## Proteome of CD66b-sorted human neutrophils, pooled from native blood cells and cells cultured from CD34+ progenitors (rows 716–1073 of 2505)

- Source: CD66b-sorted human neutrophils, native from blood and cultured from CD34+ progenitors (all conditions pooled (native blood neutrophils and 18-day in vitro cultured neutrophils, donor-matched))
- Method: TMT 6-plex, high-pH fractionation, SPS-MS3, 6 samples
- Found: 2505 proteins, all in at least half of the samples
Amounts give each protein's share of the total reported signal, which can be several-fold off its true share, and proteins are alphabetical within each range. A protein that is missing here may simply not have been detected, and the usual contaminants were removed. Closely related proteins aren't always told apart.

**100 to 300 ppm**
- A0A096LPI6, Utp12 domain-containing protein
- A0A140VJQ4, Testicular tissue protein Li 130
- A0A140VK53, Testicular secretory protein Li 53
- A0A384MDT9, Epididymis secretory sperm binding protein
- A0A384MEE7, Epididymis secretory sperm binding protein
- A0A384MQW4, Epididymis secretory sperm binding protein
- A0A384MTI6, Epididymis secretory sperm binding protein
- A0A384N6A4, Epididymis secretory sperm binding protein
- A0A384N6B9, Epididymis secretory sperm binding protein
- A8K3B6, Tyrosine-protein kinase
- A8K3Z5, Nucleoporin NUP53
- A8K492, cDNA FLJ76789, highly similar to Homo sapiens methionine-tRNA synthetase (MARS), mRNA
- A8K4K0, cDNA FLJ75006, highly similar to Homo sapiens CD177 molecule, mRNA
- A8K646, cDNA FLJ75699, highly similar to Homo sapiens osteoclast stimulating factor 1 (OSTF1), mRNA
- A8K6M4, cDNA FLJ75725, highly similar to Homo sapiens vesicle transport through interaction with t-SNAREs homolog 1B (yeast) (VTI1B), mRNA
- AAMDC, Mth938 domain-containing protein
- ACIN1, Apoptotic chromatin condensation inducer in the nucleus
- ACTR3, ARP3 actin-related protein 3 homolog (Yeast), isoform CRA_a
- ADI1, Acireductone dioxygenase
- ADRM1, Proteasomal ubiquitin receptor ADRM1
- AGA, N(4)-(beta-N-acetylglucosaminyl)-L-asparaginase
- AKAP13, AKAP13
- AKR1A1, Aldo-keto reductase family 1 member A1
- AP1B1, AP-1 complex subunit beta-1
- APMAP, Adipocyte plasma membrane-associated protein
- APOA1BP, NAD(P)H-hydrate epimerase
- ARFGAP2, ADP-ribosylation factor GTPase-activating protein 2
- ARFGAP3, ADP-ribosylation factor GTPase-activating protein 3
- ARMC1, Armadillo repeat-containing protein 1
- ARPC2, Actin-related protein 2/3 complex subunit 2
- ARPC5L, Actin-related protein 2/3 complex subunit 5
- ARPP19, cAMP-regulated phosphoprotein 19
- ASL, Argininosuccinate lyase isoform 1
- ATL3, Atlastin-3
- ATP1B3, Sodium/potassium-transporting ATPase subunit beta-3
- ATP5IF1, ATPase inhibitor, mitochondrial
- ATP6V1C1, V-type proton ATPase subunit C 1
- ATXN10, Ataxin-10
- B0AZQ4, Structural maintenance of chromosomes protein
- B2R6U8, Cleavage and polyadenylation specificity factor subunit 5
- B2RAH5, Protein phosphatase 1 regulatory subunit
- B2RAK1, cDNA, FLJ94965, highly similar to Homo sapiens leucyl/cystinyl aminopeptidase (LNPEP), mRNA
- B2RAY1, cDNA, FLJ95184, highly similar to Homo sapiens signal transducing adaptor molecule (SH3 domain and ITAM motif) 1 (STAM), mRNA
- B2RBF5, cDNA, FLJ95483, highly similar to Homo sapiens chitobiase, di-N-acetyl- (CTBS), mRNA
- B2RBY7, cDNA, FLJ95770
- B2RE40, cDNA, FLJ96911, highly similar to Homo sapiens nucleosomal binding protein 1 (NSBP1), mRNA
- B2RE59, cDNA, FLJ93148, highly similar to Homo sapiens RCD1 required for cell differentiation1 homolog (S. pombe) (RQCD1), mRNA
- B3KMS0, Condensin complex subunit 1
- B3KR50, cDNA FLJ33691 fis, clone BRAWH2002976, highly similar to GROWTH FACTOR RECEPTOR-BOUND PROTEIN 2
- B3KTJ9, cDNA FLJ38393 fis, clone FEBRA2007212
- B3KVU7, cDNA FLJ41544 fis, clone CERVX2002430, highly similar to Vesicle-associated membrane protein-associated protein B/C
- B3KY60, cDNA FLJ16777 fis, clone BRHIP2029567, highly similar to Cell division cycle 5-like protein
- B4DHQ3, Phosphoserine aminotransferase
- B4DLV7, Rab GDP dissociation inhibitor
- B4DRM3, cDNA FLJ54492, highly similar to Eukaryotic translation initiation factor 4B
- B4DTK7, cDNA FLJ61387, highly similar to Homo sapiens conserved nuclear protein NHN1 (NHN1), mRNA
- B4E0X1, Beta-2-microglobulin
- B7Z6C9, Transmembrane 9 superfamily member
- B7Z6Q5, Beta-galactosidase
- BAZ1A, Bromodomain adjacent to zinc finger domain protein 1A
- BCL10, B-cell lymphoma/leukemia 10
- BCL7C, B-cell CLL/lymphoma 7 protein family member C
- BLOC1S1, Biogenesis of lysosome-related organelles complex 1 subunit 1
- BLOC1S5, Biogenesis of lysosome-related organelles complex 1 subunit 5
- BOD1L1, Biorientation of chromosomes in cell division protein 1-like 1
- BORCS5, BLOC-1-related complex subunit 5
- BPI', Bactericidal /Permeability Increasing Protein
- BRD4, Bromodomain-containing protein 4
- C0LQF2, Deoxyribonuclease II
- C9orf19, Chromosome 9 open reading frame 19, isoform CRA_a
- CAPNS1, Calpain small subunit 1
- CARS2, Probable cysteine--tRNA ligase, mitochondrial
- CBR1, Carbonyl reductase [NADPH] 1
- CC2D1A, Coiled-coil and C2 domain-containing protein 1A
- CCDC134, Coiled-coil domain-containing protein 134
- CCT6A, Chaperonin containing TCP1, subunit 6A (Zeta 1), isoform CRA_a
- CD47, Leukocyte surface antigen CD47
- CD58, Lymphocyte function-associated antigen 3
- CD59, CD59 glycoprotein
- CDA, Cytidine deaminase
- CDKN1B, CDKN1B protein
- CEACAM1, Cell adhesion molecule CEACAM1
- CEBPB, CCAAT/enhancer-binding protein beta
- CEP131, Centrosomal protein of 131 kDa
- CHD4, Chromodomain-helicase-DNA-binding protein 4
- CHP, Calcium binding protein P22, isoform CRA_a
- CLASP2, CLIP-associating protein 2
- CMPK1, UMP-CMP kinase
- CNK3/IPCEF1, CNK3/IPCEF1 fusion protein
- CNOT3, CCR4-NOT transcription complex, subunit 3, isoform CRA_a
- COMMD9, COMM domain-containing protein 9
- COX6B1, Cytochrome c oxidase subunit 6B1
- COX6C, Cytochrome c oxidase subunit VIc, isoform CRA_a
- COX7A2, Cytochrome c oxidase subunit 7A2, mitochondrial
- CPPED1, Serine/threonine-protein phosphatase CPPED1
- CREG1, Cellular repressor of E1A-stimulated genes 1, isoform CRA_a
- CTNNA1, Catenin (Cadherin-associated protein), alpha 1, 102kDa, isoform CRA_b
- CUX1, Homeobox protein cut-like
- CYBA, Cytochrome b-245 light chain
- CYCS, Cytochrome c
- DAK, Dihydroxyacetone kinase 2 homolog (Yeast), isoform CRA_a
- DAP3, Small ribosomal subunit protein mS29
- DCTN6, Dynactin subunit 6
- DDAH2, Putative hydrolase DDAH2
- DDOST, Dolichyl-diphosphooligosaccharide--protein glycosyltransferase 48 kDa subunit
- DECR1, 2,4-dienoyl-CoA reductase [(3E)-enoyl-CoA-producing], mitochondrial
- DEFA1, Neutrophil defensin 1
- DERA, Deoxyribose-phosphate aldolase
- DHRS9, Dehydrogenase/reductase SDR family member 9
- DLST, Dihydrolipoyllysine-residue succinyltransferase component of 2-oxoglutarate dehydrogenase complex, mitochondrial
- DNCL1, Dynein light chain
- DNM1L, Dynamin 1-like, isoform CRA_c
- DNTTIP1, Deoxynucleotidyltransferase terminal-interacting protein 1
- DOCK2, Dedicator of cytokinesis protein 2
- DTYMK, DTYMK protein
- DUSP3, Dual specificity protein phosphatase
- E5KLL9, Mitochondrial dynamin-like 120 kDa protein
- ECH1, Delta(3,5)-Delta(2,4)-dienoyl-CoA isomerase, mitochondrial
- EEF1E1, Eukaryotic translation elongation factor 1 epsilon-1
- EIF1, Eukaryotic translation initiation factor 1
- EIF1AX, Eukaryotic translation initiation factor 1A, X-chromosomal
- EIF3CL, Eukaryotic translation initiation factor 3 subunit C-like protein
- EIF3M, Eukaryotic translation initiation factor 3 subunit M
- EIF4EBP2, Eukaryotic translation initiation factor 4E binding protein 2, isoform CRA_a
- EIF4H, Eukaryotic translation initiation factor 4H
- EIF5, Eukaryotic translation initiation factor 5, isoform CRA_b
- ENY2, Transcription and mRNA export factor ENY2
- EXOC3, Exocyst complex component 3, isoform CRA_a
- F5H423, ADP-ribosylation factor 3
- FAM114A2, Protein FAM114A2
- FAM162A, Protein FAM162A
- FAM98B, Protein FAM98B
- FCGR2A, Low affinity immunoglobulin gamma Fc region receptor II-a
- FCGR3A, Low affinity immunoglobulin gamma Fc region receptor III-A
- FDPS, Farnesyl pyrophosphate synthase
- FH, Epididymis secretory sperm binding protein
- FIS1, Mitochondrial fission 1 protein
- FKBP1A, Peptidylprolyl isomerase
- FKBP2, Peptidylprolyl isomerase
- FKBP4, Peptidyl-prolyl cis-trans isomerase FKBP4
- FKBP5, Peptidyl-prolyl cis-trans isomerase FKBP5
- FLYWCH2, FLYWCH family member 2
- FOXK1, Forkhead box protein K1
- FTH1, Ferritin
- GALNS, Galactosamine (N-acetyl)-6-sulfatase
- GCC1, GRIP and coiled-coil domain containing 1
- GGA1, ADP-ribosylation factor-binding protein GGA1
- GLNC1, Globin C1
- GMIP, GEM interacting protein, isoform CRA_b
- GNG2, Guanine nucleotide-binding protein subunit gamma
- GNG5, Guanine nucleotide-binding protein G(I)/G(S)/G(O) subunit gamma-5
- GOSR1, Golgi SNAP receptor complex member 1
- GOT2, Aspartate aminotransferase
- GSTM1, Glutathione S-transferase Mu 1
- H1-10, Histone H1.10
- H1-2, Histone H1.2
- H3BN98, 40S ribosomal protein S15a
- HADHB, Trifunctional enzyme subunit beta, mitochondrial
- HARS1, Histidine--tRNA ligase, cytoplasmic
- HEL-S-2, Epididymis secretory protein Li 2
- HEL-S-271, ATP synthase subunit beta
- HEL-S-304, 6-phosphogluconolactonase
- HEL-S-66p, Epididymis secretory sperm binding protein Li 66p
- HEL103, Signal recognition particle subunit SRP72
- HGS, Hepatocyte growth factor-regulated tyrosine kinase substrate
- HIDE1, Protein HIDE1
- HLA-B, HLA class I histocompatibility antigen, B alpha chain
- HLA-C, HLA class I histocompatibility antigen, C alpha chain
- HMGCL, Hydroxymethylglutaryl-CoA lyase, mitochondrial
- HMGN4, High mobility group nucleosome-binding domain-containing protein 4
- HMMR, Hyaluronan mediated motility receptor
- HNRNPA2B1, Heterogeneous nuclear ribonucleoproteins A2/B1
- HPRT1, Hypoxanthine phosphoribosyltransferase
- HSBP1, Heat shock factor-binding protein 1
- HSP90AB1, Heat shock protein 90kDa alpha (Cytosolic), class B member 1, isoform CRA_a
- HSPE1-MOB4, HSPE1-MOB4 readthrough
- IDH2, Isocitrate dehydrogenase [NADP], mitochondrial
- ILF2, Interleukin enhancer-binding factor 2
- INPP5D, Phosphatidylinositol 3,4,5-trisphosphate 5-phosphatase 1
- IRF2BP2, Interferon regulatory factor 2-binding protein 2
- ISY1, Pre-mRNA-splicing factor ISY1 homolog
- ITGAL, Integrin alpha-L
- IWS1, Protein IWS1 homolog
- JTV1, JTV1 gene, isoform CRA_a
- KIAA1143, Uncharacterized protein KIAA1143
- KIF5B, Kinesin-like protein
- LAIR1, Leukocyte-associated immunoglobulin-like receptor 1
- LAMTOR5, Ragulator complex protein LAMTOR5
- LAP3, Cytosol aminopeptidase
- LCP2, Lymphocyte cytosolic protein 2
- LILRA2, Leukocyte immunoglobulin-like receptor subfamily A member 2
- LILRA3, Leukocyte immunoglobulin-like receptor subfamily A member 3
- LRG1, Leucine-rich alpha-2-glycoprotein
- LRRFIP2, Leucine-rich repeat flightless-interacting protein 2
- LZIC, Protein LZIC
- LZTFL1, Leucine zipper transcription factor-like protein 1
- MAP2K2, Dual specificity mitogen-activated protein kinase kinase 2
- MAP2K4, Dual specificity mitogen-activated protein kinase kinase 4
- MCRIP1, HCG1818442, isoform CRA_a
- MED8, Mediator of RNA polymerase II transcription subunit 8
- MOB1B, MOB kinase activator 1B
- MPST, 3-mercaptopyruvate sulfurtransferase
- MRPL1, Large ribosomal subunit protein uL1m
- MRPL11, Large ribosomal subunit protein uL11m
- MRPL17, Large ribosomal subunit protein bL17m
- MRPL27, Large ribosomal subunit protein bL27m
- MRPS15, Small ribosomal subunit protein uS15m
- MRPS26, Small ribosomal subunit protein mS26
- MRTO4, mRNA turnover protein 4 homolog
- NAA10, N-alpha-acetyltransferase 10
- NAP1L4, NAP1L4/NUTM1D fusion protein
- NCOA6, Nuclear receptor coactivator 6
- NCOR1, Nuclear receptor co-repressor 1, isoform CRA_a
- NCSTN, Nicastrin
- NDC80, Kinetochore protein NDC80 homolog
- NDE1, Nuclear distribution protein nudE homolog 1
- NDUFA5, NADH dehydrogenase (Ubiquinone) 1 alpha subcomplex, 5, 13kDa, isoform CRA_b
- NDUFA6, NADH dehydrogenase [ubiquinone] 1 alpha subcomplex subunit 6
- NDUFAB1, Acyl carrier protein, mitochondrial
- NDUFS3, NADH dehydrogenase [ubiquinone] iron-sulfur protein 3, mitochondrial
- NDUFV1, NADH dehydrogenase [ubiquinone] flavoprotein 1, mitochondrial
- NDUFV2, NADH dehydrogenase [ubiquinone] flavoprotein 2, mitochondrial
- NENF, Neudesin
- NIP30, NEFA-interacting nuclear protein NIP30, isoform CRA_a
- NPTN, Neuroplastin
- NUMB, Protein numb homolog
- NUP58, Nucleoporin p58/p45
- NUP62, Nuclear pore glycoprotein p62
- OCIAD1, OCIA domain-containing protein 1
- OLA1, Obg-like ATPase 1
- OSTM1, Osteopetrosis-associated transmembrane protein 1
- PAG1, Phosphoprotein associated with glycosphingolipid-enriched microdomains 1
- PAXX, Protein PAXX
- PCYT1A, Choline-phosphate cytidylyltransferase A
- PDCD6, Programmed cell death protein 6
- PDIA5, Protein disulfide-isomerase A5
- PEF1, Epididymis secretory sperm binding protein
- PFDN4, Prefoldin subunit 4
- PGLYRP1, Peptidoglycan recognition protein 1
- PGP, Glycerol-3-phosphate phosphatase
- PGRMC1, PGRMC1 protein
- PGRMC2, Membrane-associated progesterone receptor component 2
- PHACTR2, Phosphatase and actin regulator
- PHB2, Prohibitin-2
- PICALM, Phosphatidylinositol binding clathrin assembly protein, isoform CRA_i
- PLBD2, Putative phospholipase B-like 2
- PPIL1, Peptidyl-prolyl cis-trans isomerase-like 1
- PPP1R10, Serine/threonine-protein phosphatase 1 regulatory subunit 10
- PRC1, Protein regulator of cytokinesis 1, isoform CRA_e
- PRCP, Prolylcarboxypeptidase (Angiotensinase C), isoform CRA_a
- PRDX2, Peroxiredoxin-2
- PRDX6, Peroxiredoxin-6
- PRKRIP1, PRKR-interacting protein 1
- PRRC2C, Protein PRRC2C
- PSIP1, PC4 and SFRS1-interacting protein
- PSMA2, Proteasome subunit alpha type-2
- PSMB1, Proteasome subunit beta type-1
- PSMC3, 26S proteasome regulatory subunit 6A
- PSMC4, Proteasome (Prosome, macropain) 26S subunit, ATPase, 4, isoform CRA_b
- PSMD11, 26S proteasome non-ATPase regulatory subunit 11
- PTPN18, Tyrosine-protein phosphatase non-receptor type 18
- PTPN23, Tyrosine-protein phosphatase non-receptor type 23
- PXK, PX domain-containing protein kinase-like protein
- Q53EI7, BFK isoform a
- Q5U0L9, Homer homolog 3 (Drosophila)
- Q8N7G1, Purine nucleoside phosphorylase
- Q9Y6E3, 26S proteasome non-ATPase regulatory subunit 13
- QKI, KH domain-containing RNA-binding protein QKI
- QSOX1, Sulfhydryl oxidase 1
- RAB14, Ras-related protein Rab-14
- RAB2, RAB2, member RAS oncogene family, isoform CRA_a
- RAB27A, RAB27A, member RAS oncogene family
- RAB8A, Ras-related protein Rab-8A
- RAN, GTP-binding nuclear protein Ran
- RARS1, Arginine--tRNA ligase, cytoplasmic
- RBM42, RNA-binding protein 42
- RCN1, Reticulocalbin-1
- REEP5, Receptor expression-enhancing protein 5
- RNF214, RING finger protein 214
- RPA3, Replication protein A 14 kDa subunit
- RPAP3, RNA polymerase II-associated protein 3
- RPL11, Large ribosomal subunit protein uL5
- RPL23, Large ribosomal subunit protein uL14
- RPL29, 60S ribosomal protein L29
- RPL32, 60S ribosomal protein L32
- RPL35A, Large ribosomal subunit protein eL33
- RPL36, Large ribosomal subunit protein eL36
- RPL37A, Large ribosomal subunit protein eL43
- RPL9, Large ribosomal subunit protein uL6
- RPS12, Small ribosomal subunit protein eS12
- RPS14, Small ribosomal subunit protein uS11
- RPS15, 40S ribosomal protein S15
- RPSA, 40S ribosomal protein SA
- RSU1, Ras suppressor protein 1
- SAP130, Histone deacetylase complex subunit SAP130
- SCAF11, Protein SCAF11
- SCARB2, Lysosome membrane protein 2
- SEC16A, Protein transport protein Sec16A
- SEC31A, Protein transport protein Sec31A
- SEC61B, Protein transport protein Sec61 subunit beta
- SELPLG, P-selectin glycoprotein ligand 1
- SEPTIN7, Septin-7
- SEPTIN9, Septin-9
- SERF2, Small EDRK-rich factor 2
- SERPINB2, Plasminogen activator inhibitor 2
- SF3A2, SF3A2 protein
- SGTB, Small glutamine-rich tetratricopeptide repeat-containing protein beta
- SLAIN2, SLAIN motif-containing protein 2
- SLC35A4, SLC35A4 upstream open reading frame protein
- SMARCC1, SWI/SNF related, matrix associated, actin dependent regulator of chromatin, subfamily c, member 1
- SNAPIN, SNARE-associated protein Snapin
- SNX6, Sorting nexin
- SPC24, Kinetochore protein Spc24
- SPC25, Kinetochore protein Spc25
- SRP54, Signal recognition particle subunit SRP54
- SSR1, Translocon-associated protein subunit alpha
- STAM2, Signal transducing adapter molecule 2
- STAT5A, Signal transducer and activator of transcription 5A
- STOM, Stomatin, isoform CRA_a
- STX11, Syntaxin-11
- STX4, Syntaxin-4
- STX5, Syntaxin-5
- STXBP2, Syntaxin-binding protein 2
- STXBP3, Syntaxin-binding protein 3
- SWAP70, Switch-associated protein 70
- SZRD1, SUZ RNA-binding domain-containing
- TAF4, Transcription initiation factor TFIID subunit 4
- TIMM10, Mitochondrial import inner membrane translocase subunit Tim10
- TMEM214, Transmembrane protein 214
- TNFAIP8L2, Tumor necrosis factor alpha-induced protein 8-like protein 2
- TNFRSF10C, TNFRSF10C protein
- TNPO1, Transportin-1
- TOLLIP, TOLLIP protein
- TOMM34, Mitochondrial import receptor subunit TOM34
- TOMM5, Mitochondrial import receptor subunit TOM5 homolog
- TOP2A, DNA topoisomerase 2-alpha
- TPD52, Tumor protein D52
- TSC22D4, TSC22 domain family protein 4
- TSG101, Tumor susceptibility gene 101 protein
- TSNAX, Translin-associated factor X, isoform CRA_c
- TWF2, Twinfilin-2
- TXLNG, Gamma-taxilin
- TYROBP, TYRO protein tyrosine kinase-binding protein
- UBAP2L, Ubiquitin-associated protein 2-like
- UBE2V2, Ubiquitin-conjugating enzyme E2 variant 2
- UBL4A, Ubiquitin-like protein 4A
- UFC1, Ubiquitin-fold modifier-conjugating enzyme 1
- UFL1, E3 UFM1-protein ligase 1
- VATD, Vacuolar ATP synthase subunit D homolog
- VCP, Transitional endoplasmic reticulum ATPase
- VPS25, Vacuolar protein-sorting-associated protein 25
- VPS29, Vacuolar protein sorting-associated protein 29
- VPS35, Vacuolar protein sorting-associated protein 35
- VPS37A, Vacuolar protein sorting-associated protein 37A
- WASHC2A, WASH complex subunit 2A
- WNK1, WNK lysine deficient protein kinase 1, isoform CRA_b
- XRCC4, X-ray repair complementing defective repair in Chinese hamster cells 4, isoform CRA_b
- ZNF207, BUB3-interacting and GLEBS motif-containing protein ZNF207